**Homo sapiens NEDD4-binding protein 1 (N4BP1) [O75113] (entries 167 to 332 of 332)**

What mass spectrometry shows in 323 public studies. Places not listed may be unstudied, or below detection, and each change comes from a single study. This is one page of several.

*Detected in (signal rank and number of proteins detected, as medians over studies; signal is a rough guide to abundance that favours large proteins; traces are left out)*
* GSC456 glioblastoma stem cells | no. 4200 of 7000 (1 study)
* 293T cells | no. 4300 of 7600 (1 study)
* THP-1 cells | no. 3900 of 6100 (3 studies, 2600 to 4000)
* hESC-derived organoids | no. 4200 of 7200 (1 study)
* Flp-In 293 cells | no. 4400 of 7700 (1 study)
* 293T cells (Homo sapiens with Severe acute respiratory syndrome coronavirus 2) | no. 4400 of 7600 (1 study)
* HFFF2 cells | no. 4100 of 6700 (1 study)
* U1 cells (Homo sapiens with Human immunodeficiency virus 1) | no. 4100 of 6400 (1 study)
* NCI-H929 cells | no. 4700 of 8500 (1 study)
* H441 cells | no. 4500 of 7700 (2 studies, 4400 to 4700)
* renal proximal tubular epithelial cells (Homo sapiens with BK polyomavirus) | no. 4400 of 7500 (1 study)
* induced pluripotent stem cells | no. 4500 of 7800 (9 studies, middle half 4200 to 4700)
* iPSC-derived retinal pigment epithelium | no. 4500 of 7600 (1 study)
* cortical organoids | no. 4100 of 6100 (1 study)
* renal proximal tubular epithelial cells | no. 4500 of 7500 (1 study)
* Caco-2 cells (Homo sapiens with Severe acute respiratory syndrome coronavirus 2) | no. 4200 of 6300 (2 studies, 3600 to 4700)
* HUVEC-CS cells | no. 4000 of 5900 (1 study)
* A-498 cells | no. 4500 of 7400 (1 study)
* Mast97 cells | no. 4900 of 8700 (1 study)
* prefrontal cortex | no. 4900 of 8500 (1 study)
* KG-1a cells | no. 4100 of 6000 (1 study)
* GP2d cells | no. 4200 of 6200 (1 study)
* LPS141 cells | no. 4300 of 6600 (1 study)
* Ramos cells | no. 4400 of 6700 (2 studies, 4200 to 4500)
* hTERT RPE-1 cells | no. 4500 of 7100 (1 study)
* colorectal cancer organoids | no. 4200 of 6200 (1 study)
* prostate cancer cells | no. 4900 of 8400 (2 studies, 3400 to 6400)
* LNCaP cells | no. 5100 of 8800 (1 study)
* tumor | no. 4300 of 6200 (1 study)
* PSN1 cells | no. 5200 of 8900 (1 study)
* HAP1 cells | no. 4800 of 7600 (5 studies, 2500 to 5100)
* glioblastoma cells | no. 5100 of 8700 (2 studies, 3600 to 6700)
* iPSC-derived astrocytes (Homo sapiens with JC polyomavirus) | no. 4800 of 7600 (1 study)
* HEK293 cells | no. 4800 of 7400 (12 studies, middle half 4200 to 5100)
* iPSC-derived neurons | no. 5000 of 8200 (2 studies, 4600 to 5400)
* Huh7 cells (Homo sapiens with Severe acute respiratory syndrome coronavirus 2) | no. 4800 of 7600 (1 study)
* SUM159PT cells | no. 4400 of 6400 (3 studies, 2600 to 4500)
* microglia | no. 4700 of 7200 (1 study)
* cancer-associated fibroblasts | no. 4600 of 6700 (2 studies, 4400 to 4800)
* WM239A cells | no. 4700 of 7200 (1 study)
* fibroblasts (Homo sapiens with human cytomegalovirus) | no. 4600 of 6600 (1 study)
* TT cells | no. 5100 of 8100 (1 study)
* A2780 cells | no. 4900 of 7600 (2 studies, 4800 to 5100)
* BE(2)-C cells | no. 4900 of 7400 (1 study)
* MAST109 cells | no. 5300 of 8700 (1 study)
* SW480 cells | no. 5200 of 8200 (2 studies, 4600 to 5800)
* QBI-293 cells | no. 4800 of 7000 (1 study)
* pancreatic neuroendocrine neoplasm | no. 4800 of 7000 (1 study)
* PC-3 cells | no. 5000 of 7600 (3 studies, 4300 to 5500)
* Calu-3 cells (Homo sapiens with Severe acute respiratory syndrome coronavirus 2) | no. 5000 of 7400 (3 studies, 3400 to 5000)
* pancreatic cancer cells | no. 4900 of 7000 (2 studies, 4300 to 5400)
* leukemic stem/progenitor cells | no. 5200 of 7800 (1 study)
* mobilized peripheral blood CD34+ cells | no. 5300 of 8300 (1 study)
* Ewing sarcoma cells | no. 5000 of 7300 (1 study)
* Calu-3 cells | no. 5100 of 7400 (2 studies)
* kidney tubular epithelial cells | no. 5700 of 9200 (1 study)
* iPSC-derived macrophages | no. 5700 of 9100 (1 study)
* ovarian tumor | no. 5700 of 8900 (1 study)
* colorectal tumor | no. 6100 of 10000 (1 study)
* KYSE-270 cells | no. 5600 of 8300 (1 study)
* medulloblastoma | no. 5600 of 8200 (1 study)
* NCI-H660 cells | no. 6000 of 9500 (1 study)
* medulloblastoma tumor | no. 5600 of 8300 (1 study)
* SU.86.86 cells | no. 5500 of 7900 (1 study)
* iPSC-derived dopaminergic neurons | no. 5900 of 8800 (1 study)
* lung endothelial cells | no. 5800 of 8500 (1 study)
* KCNR cells | no. 6000 of 8700 (1 study)
* aortic endothelial cells | no. 6000 of 8600 (1 study)

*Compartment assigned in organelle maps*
* cytosol | U2OS cells, HEK293 cells, SGBS adipocytes, SGBS preadipocytes, CFBE41o- cells

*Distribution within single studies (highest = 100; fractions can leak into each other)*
* HCC70 cells 100, HCC1187 cells 84, HCC1937 cells 80, SK-BR-3 cells 69, down to HCC1569 cells 44
* TALL-104 cells 100, CCRF-SB cells 71, PF-382 cells 67, MOLT-13 cells 65, down to MN-60 cells 36
* NCI-H1975 cells 100, Jurkat cells 98, SK-MEL-147 cells 93, SK-MEL-2 cells 67, down to MCF7 cells 35
* HPAC cells 100, SW1990 cells 75, MIA PaCa-2 cells 74, AsPC-1 cells 25, down to PANC-1 cells 7
* fractions of neural stem cells: cytosol 100, whole 95, nucleus 39

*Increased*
* dBET6-resistant vs parental, in human A1847 ovarian cancer cells: quantified only in dBET6-resistant (n=4)
* EBV infection (2 days) vs uninfected, in primary B cells isolated from human peripheral blood and cultured: 1.5x (n=3)
* EBV infection (4 days) vs uninfected, in primary B cells isolated from human peripheral blood and cultured: 1.5x (n=3)
* EBV infection (7 days) vs uninfected, in primary B cells isolated from human peripheral blood and cultured: 1.8x (n=3)
* EBV infection (14 days) vs uninfected, in primary B cells isolated from human peripheral blood and cultured: 1.8x (n=3)
* EBV infection (28 days) vs uninfected, in primary B cells isolated from human peripheral blood and cultured: 1.8x (n=3)
* ancestral SARS-CoV-2 (3 days) vs UV-inactivated ancestral virus, in human Calu-3 lung adenocarcinoma cells: 1.4x (n=3)
* ancestral SARS-CoV-2 (3 days) vs not infected, in human Calu-3 lung adenocarcinoma cells: 1.4x (n=3)
* alpha variant SARS-CoV-2 (3 days) vs not infected, in human Calu-3 lung adenocarcinoma cells: 1.4x (n=3)
* 100 U interferon-beta vs vehicle at time point 7, in primary human CD4 T cells: 2.2x (n=4)
* 1000 U interferon-beta vs vehicle at time point 7, in primary human CD4 T cells: 2.3x (n=4)
* 14 days of differentiation (PBS) vs undifferentiated, in human neural stem cells differentiated in culture for 14 days vs human neural stem cells in culture: 1.5x (n=3)
* chronic BRAF-inhibitor resistant vs parental, both DMSO-treated, in human K029A melanoma cells: 1.4x (n=3)
* radioresistant vs parental (radiosensitive), in human MDA-MB-231 triple-negative breast cancer cells: 1.6x (n=3)
* SW620 vs SW480 cells, in human SW620 colorectal adenocarcinoma cells vs human SW480 colorectal adenocarcinoma cells: 1.5x (n=3)
* 40 nM bis-HTE-dd-cGAMP for 18 h vs untreated, in human THP-1 monocytic cells: 1.9x (n=4)
* heat-inactivated MVA (12 h) vs mock-infected (12 h), in PMA-differentiated human THP-1 macrophages: 1.4x (n=2)

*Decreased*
* SARS-CoV-2 infection vs mock, both vehicle-treated, in primary normal human bronchial epithelial cells (NHBE) grown in culture: 1.5x (n=6)
* cortical organoids (IDMA medium) vs undifferentiated iPSCs, in 10-week cortical organoids differentiated from human induced pluripotent stem cells vs human induced pluripotent stem cells (UCLiOO017-A-1 line): 1.5x (n=3)
* cortical organoids (BrainPhys medium) vs undifferentiated iPSCs, in 10-week cortical organoids differentiated from human induced pluripotent stem cells vs human induced pluripotent stem cells (UCLiOO017-A-1 line): 2.2x (n=3)
* covalent PIN1 inhibitor CL41 vs DMSO, in cultured human cells: 1.4x (n=2)
* 5 µM FRB56 vs untreated, in patient-derived GNS166 glioma stem cells cultured as adherent neural stem cell cultures: 1.5x (n=4)
* hypoxia (1% O2, 1 week) vs normoxia (21% O2), in human HEK293 wild-type cells: 1.6x (n=3)
* MG132 vs DMSO in complete medium, in human HEK293T cells: 1.7x (n=4)
* MG132 vs DMSO in cysteine-free medium, in human HEK293T cells: 1.9x (n=4)
* induced hepatocytes vs iPSCs, both control, in induced hepatocytes differentiated from human iPSCs in culture vs human induced pluripotent stem cells: quantified only in iPSC control (n=5)
* day 7 of neuronal differentiation vs undifferentiated iPSCs, in human KOLF2.1J iPSCs differentiated into neurons in culture: 1.6x (n=5)
* day 21 of neuronal differentiation vs undifferentiated iPSCs, in human KOLF2.1J iPSCs differentiated into neurons in culture: 1.8x (n=5)
* day 28 of neuronal differentiation vs undifferentiated iPSCs, in human KOLF2.1J iPSCs differentiated into neurons in culture: 1.7x (n=5)
* day 5 vs day 0 of doxycycline-induced NGN3 differentiation, in human NGN3-inducible iPSC-derived neurons (NGN3m line) differentiated in culture: quantified only in Day 0 (n=3)
* day 7 of differentiation vs day 0 iPSCs, in human Ff-I01 iPSCs differentiated into hepatocyte-like cells in 2D culture: 2.7x (n=3)
* day 9 of differentiation vs day 0 iPSCs, in human Ff-I01 iPSCs differentiated into hepatocyte-like cells in 2D culture: 2.1x (n=3)
* day 11 of differentiation vs day 0 iPSCs, in human Ff-I01 iPSCs differentiated into hepatocyte-like cells in 2D culture: 2.3x (n=3)
* day 13 of differentiation vs day 0 iPSCs, in human Ff-I01 iPSCs differentiated into hepatocyte-like cells in 2D culture: 2.3x (n=3); this study has 2 more such comparisons
* LNCaP prostate cancer cells vs benign RWPE-1 cells, both in MEM, in human LNCaP prostate cancer cells vs human RWPE-1 benign prostate epithelial cells: 1.6x (n=3)
* stimulation (anti-CD3/CD28, IL-12, IL-18, 18 h) vs IL-2 only, in IL-2 expanded human MAIT cells isolated from blood and cultured: 1.6x (n=4)
* 100 nM crenolanib vs DMSO control, in human MOLM-14 acute myeloid leukemia cells: 1.4x (n=3)
* CAF-induced MDSC vs immature dendritic cells, in monocyte-derived myeloid cells from healthy human blood donors: 2.7x (n=3)
* ALKAL2 with lorlatinib vs ALKAL2 alone, 24 h, in human NB1 neuroblastoma cells: 1.3x (n=2)
* 5 uM brequinar (7 days) vs DMSO, in human PaTu-8902 pancreatic cancer cells: 1.3x (n=3)
* day 18 vs day 0 of neuronal induction, 2D culture, in human ReNcell neural stem cells differentiated into neurons: 1.4x (n=2)
* retinoic acid in 10% FBS for 6 days vs undifferentiated, in human SH-SY5Y neuroblastoma cells: 2.3x (n=3)
* MZ1-resistant vs parental, in human SUM159 breast cancer cells: 3.1x (n=4)
* MVA infection (12 h) vs mock-infected (12 h), in PMA-differentiated human THP-1 macrophages: 1.3x (n=2)

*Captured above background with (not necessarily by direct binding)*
* BirA*-ARGLU1 pull-down vs BirA* alone, both vehicle-treated, in BioID streptavidin pull-downs of BirA*-ARGLU1 from human Flp-In T-REx 293 cells vs streptavidin pull-downs of BirA* control from human Flp-In T-REx 293 cells: 500x (n=2)
* BirA*-FLAG-HDLBP induced (doxycycline) vs uninduced, both with biotin, in streptavidin pull-downs of biotinylated proteins from human HEK293 Flp-In T-REx cells carrying BirA*-FLAG-HDLBP: quantified only in HDLBP BioID (n=2)
* TRMT112-BirA* pull-down vs BirA* alone, in BioID streptavidin pull-downs from human HEK293T cells: 3.1x (n=5)
* lysosomal APEX2 (LAMP1) vs cytosolic APEX2 (NES), in streptavidin pull-downs of APEX2-biotinylated proteins from human HEK293T cells: 5.9x (n=3)
* Af1521 beads vs empty beads, with wild-type PARP14 expressed, in Af1521 macrodomain pull-downs from human HEK293T cells expressing YFP-PARP14 vs empty control-bead pull-downs from human HEK293T cells expressing YFP-PARP14: quantified only in WT Af1521 (n=5, technical repeats)
* TurboID::SQSTM1 pull-down vs TurboID alone, in streptavidin pull-downs of biotinylated proteins from human HEK-293T cells transduced with lentiviral constructs: 11x (n=4)
* BioID1-LRRK2 pull-down vs BioID1 tag alone, in BioID1 streptavidin pull-downs from human HEK293T cells: 2.3x (n=8)
* Kv1.3-TurboID fusion pull-down vs non-TurboID control pull-down, in streptavidin pull-downs of biotinylated proteins from human Jurkat T cells: quantified only in Kv1.3-TurboID (n=3)
* BirA-KINDLIN3 vs wild type, both with biotin, in streptavidin pull-downs from human NB4 promyelocytic leukemia cells differentiated with ATRA for 7 days: quantified only in BirA-KINDLIN3 + biotin (n=3)

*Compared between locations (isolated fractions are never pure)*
* nucleus vs cytosol, resting cells, in Homo sapiens CD4+ T cells: 3.5x lower (n=3)
* membrane/organelle fraction vs cytosol, resting cells, in Homo sapiens CD4+ T cells: 2.9x lower (n=3)
* fibroblasts vs iPSCs, in Homo sapiens: 1.4x lower (n=3)
* foreskin fibroblasts vs H9 embryonic stem cells, in Homo sapiens: 1.3x lower (n=3)
* HT-29 cells vs iPSCs, in Homo sapiens: 1.4x lower (n=3)
* nucleus vs whole cell input, in human neural stem cells: 2.1x lower (n=4)
* nucleus vs cytosol, in human neural stem cells: 2.6x lower (n=4)

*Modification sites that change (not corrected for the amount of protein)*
* S150 phosphorylation (O75113): MRTX1257 (72 h) vs DMSO, in human NCI-H358 lung cancer cells: 1.6x lower (n=4)
* S150 phosphorylation (O75113): cisplatin for 24 h vs untreated, V5-CT45 cells, in human OVCAR5 ovarian cancer cells: quantified only in CT45 cisplatin 24h (n=4)
* S226 phosphorylation (O75113): MRTX1257 (24 h) vs DMSO, in human MIA PaCa-2 pancreatic cancer cells: 1.3x lower (n=4)
* S288 phosphorylation (O75113): 30 min anti-IgM stimulation vs unstimulated, both with DMSO solvent, in human BL-2 Burkitt lymphoma cells: 1.6x higher (n=2)
* S288 phosphorylation (O75113): okadaic acid vs untreated, in human retinal pigment epithelial cells: 1.4x lower (n=3)
* S288 phosphorylation (O75113): 2 µM rosiglitazone vs solvent control, in differentiated human SGBS adipocytes at day 12: 4.6x higher (n=4)
* S288 phosphorylation (O75113): 4 days vs 0 min of differentiation, in human pluripotent stem cells differentiating into cerebral organoids: 1.7x higher (n=4)
* S288 phosphorylation (O75113): 8 days vs 0 min of differentiation, in human pluripotent stem cells differentiating into cerebral organoids: 1.5x higher (n=4)
* S288 phosphorylation (O75113): MRTX1257 (72 h) vs DMSO, in human SW837 colorectal cancer cells: 1.4x lower (n=4)
* S290 phosphorylation (O75113): MRTX1257 (24 h) vs DMSO, in human NCI-H358 lung cancer cells: 1.7x lower (n=4)
* S290 phosphorylation (O75113): MRTX1257 (24 h) vs DMSO, in human SW837 colorectal cancer cells: 1.3x lower (n=4)
* S300 phosphorylation (O75113): CRP-XL (10 µg/ml, 5 min) vs resting, in washed blood platelets from healthy adult volunteers: 1.6x higher (n=5)
* S300 phosphorylation (O75113): 10% serum (10 min) vs untreated, in human cardiac myocytes (HCM) in culture: 1.7x higher (n=4)
* S300 phosphorylation (O75113): 10% serum (10 min) vs untreated, in human DLD-1 cells: 1.7x higher (n=4)
* S300 phosphorylation (O75113): 10% serum (10 min) vs untreated, in human HaCaT cells: 1.9x higher (n=4)
* S300 phosphorylation (O75113): vvDD-IL2 vaccinia virus infection vs mock, in human PANC-1 pancreatic carcinoma cells: 1.4x higher (n=4)
* S325 phosphorylation (O75113): 10% serum (10 min) vs untreated, in human HaCaT cells: 11x lower (n=4)
* S335 phosphorylation (O75113): 10% serum (10 min) vs untreated, in human cardiac myocytes (HCM) in culture: 1.8x higher (n=4)
* S335 phosphorylation (O75113): activation for 18 h vs unstimulated, in human Jurkat T cells: 2.1x higher (n=3)
* S398 phosphorylation (O75113): 10% serum (10 min) vs untreated, in human HaCaT cells: 7.4x higher (n=4)
* S425 phosphorylation (O75113): 10% serum (10 min) vs untreated, in human HaCaT cells: 11x higher (n=4)
* S550 phosphorylation (O75113): 30 min anti-IgM stimulation vs unstimulated, both with DMSO solvent, in human BL-2 Burkitt lymphoma cells: 1.4x lower (n=2)
* T242 phosphorylation (O75113): 10% serum (10 min) vs untreated, in human cardiac myocytes (HCM) in culture: 1.6x lower (n=4)
* T242 phosphorylation (O75113): 10% serum (10 min) vs untreated, in human DLD-1 cells: 1.7x lower (n=4)
* T242 phosphorylation (O75113): vvDD-IL2 vaccinia virus infection vs mock, in human PANC-1 pancreatic carcinoma cells: 1.3x lower (n=4)
* T242 phosphorylation (O75113): USP7 inhibitor (4 h) vs untreated, in human retinal pigment epithelial cells: 1.4x higher (n=2)
* T242 phosphorylation (O75113): okadaic acid vs untreated, in human retinal pigment epithelial cells: 1.4x higher (n=3)
* T242 phosphorylation (O75113): 8 days vs 0 min of differentiation, in human pluripotent stem cells differentiating into cerebral organoids: 1.3x higher (n=4)
* T426 phosphorylation (O75113): 4 days vs 0 min of differentiation, in human pluripotent stem cells differentiating into cerebral organoids: 1.6x lower (n=4)
* Y415 phosphotyrosine (O75113): BTK L528W vs wild-type BTK, both DMSO-treated, in human TMD8 lymphoma cells expressing BTK: 1.4x higher (n=2)
* Y415 phosphotyrosine (O75113): pirtobrutinib vs DMSO in wild-type BTK cells, in human TMD8 lymphoma cells expressing BTK: 1.9x lower (n=2)
* Y415 phosphotyrosine (O75113): pirtobrutinib vs DMSO in BTK L528W cells, in human TMD8 lymphoma cells expressing BTK: 2.2x lower (n=3)